LOC103653801 Adenosine kinase, Zea mays

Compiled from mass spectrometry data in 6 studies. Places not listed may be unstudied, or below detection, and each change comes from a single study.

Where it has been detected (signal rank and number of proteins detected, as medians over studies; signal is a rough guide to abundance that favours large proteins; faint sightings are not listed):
  root (Zea mays with Herbaspirillum seropedicae) [#65 of 1000 (1 study)]
  root [#350 of 1000 (3 studies, 130 to 380)]
  leaf [#590 of 1600 (2 studies, 460 to 720)]

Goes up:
  PEG osmotic stress vs control in sensitive line [leaves of popcorn maize seedlings of the osmotic-sensitive inbred line 1877-3]: 1.5-fold (n=3)

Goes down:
  water stress vs well-watered [leaves of drought-sensitive popcorn inbred line L61 (Zea mays var. everta)]: 1.6-fold (n=3)

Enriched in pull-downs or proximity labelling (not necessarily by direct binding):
  BAM1D-TurboID pull-down vs non-transgenic pull-down [streptavidin pull-downs from shoot apices of maize plants treated with biotin vs streptavidin pull-downs from shoot apices of maize non-transgenic plants treated with biotin]: quantified only in BAM1D-Turbo (n=3)